# Arabidopsis thaliana At1g71500 – Rieske (2Fe-2S) domain-containing protein

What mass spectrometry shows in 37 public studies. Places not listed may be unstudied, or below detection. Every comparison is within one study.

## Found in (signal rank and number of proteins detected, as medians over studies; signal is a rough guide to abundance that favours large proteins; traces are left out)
rosette | no. 330 of 3800 (3 studies, 240 to 340)
leaf epidermis | no. 350 of 3700 (1 study)
shoot | no. 460 of 6000 (3 studies, 360 to 550)
seedling | no. 470 of 4100 (12 studies, middle half 330 to 1100)
leaf epidermis (Arabidopsis thaliana with Fusarium graminearum) | no. 500 of 3600 (1 study)
seedling (Arabidopsis thaliana with Actinacidiphila cocklensis) | no. 420 of 2400 (1 study)
seedling (Arabidopsis thaliana with Actinacidiphila bryophytorum) | no. 420 of 2400 (1 study)
whole plant | no. 590 of 4600 (3 studies, 340 to 2200)
leaf | no. 560 of 2800 (7 studies, 160 to 1500)

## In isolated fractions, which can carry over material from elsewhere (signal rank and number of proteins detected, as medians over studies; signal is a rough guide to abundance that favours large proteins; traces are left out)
shoot, thylakoids | no. 83 of 2600 (1 study)
leaf, membranes | no. 140 of 1500 (1 study)
leaf, thylakoid BN-PAGE band 2 | no. 94 of 440 (1 study)
leaf, thylakoid BN-PAGE band 3 | no. 91 of 380 (1 study)
leaf, thylakoid BN-PAGE band 1 | no. 100 of 460 (1 study)
leaf, cell wall | no. 400 of 2300 (1 study)
root, plasma membrane | no. 1200 of 4800 (1 study)

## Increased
whole seedlings of Arabidopsis thaliana Col-0 grown 3 days in the dark | 24 h white light vs 0 h (etiolated) | 3.6x (n=3)
whole seedlings of Arabidopsis thaliana Col-0 grown 3 days in the dark | 48 h white light vs 0 h (etiolated) | 5.8x (n=3)
whole seedlings of Arabidopsis thaliana Col-0 grown 3 days in the dark | 72 h white light vs 0 h (etiolated) | 7.6x (n=3)
whole seedlings of Arabidopsis thaliana Col-0 grown 3 days in the dark | 96 h white light vs 0 h (etiolated) | 8.5x (n=3)
Arabidopsis thaliana cell suspension cultures | light-grown vs dark-grown | 4.6x (n=4)

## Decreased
leaves of 28-day-old Arabidopsis thaliana plants | pNHP2 line vs wild type | 1.5x (n=3)
seedlings of Arabidopsis thaliana Col-0 | gun1-101 clpc1 double mutant (20 days) vs wild type (11 days) | 1.8x (n=3)
3-day-old Arabidopsis thaliana seedlings | bpg2 mutant with heterozygous uS10c deletion vs wild type | 2.3x (n=3)
seedlings of Arabidopsis thaliana Col-0 | 150 mM NaCl for 2 days vs untreated, in Col-0 | 2.1x (n=3)
Arabidopsis thaliana Col-0 plants | nitrogen starvation vs control with nitrogen | 3.5x (n=4)
Arabidopsis thaliana plants | carbon starvation vs control with carbon, in atg5 knockout | 3.3x (n=4)
Arabidopsis thaliana plants | nitrogen starvation vs control with nitrogen, in atg5 knockout | 8x (n=4)
Arabidopsis thaliana plants | carbon starvation vs control with carbon, in atg7 knockout | 3.5x (n=4); this study has 3 more such comparisons

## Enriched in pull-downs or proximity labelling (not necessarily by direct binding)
anti-GFP pull-downs from 4-day-old Arabidopsis thaliana seedlings | TPLATE-SWM-GFP pull-down vs Col-0 control | 4.7x (n=3)
anti-GFP pull-downs from three-week-old Arabidopsis thaliana plants | SWP73B-YFP pull-down vs YFP-only control | 4.3x (n=6)
anti-GFP pull-downs from three-week-old Arabidopsis thaliana plants | SWP73A-YFP pull-down vs YFP-only control | 4.4x (n=6)
anti-GFP pull-downs from three-week-old Arabidopsis thaliana plants | SWI3D-YFP pull-down vs YFP-only control | 2.6x (n=3)
streptavidin pull-downs of biotinylated proteins from Arabidopsis thaliana seedlings expressing TurboID | ERC1-TurboID pull-down vs TurboID alone | 2.4x (n=3)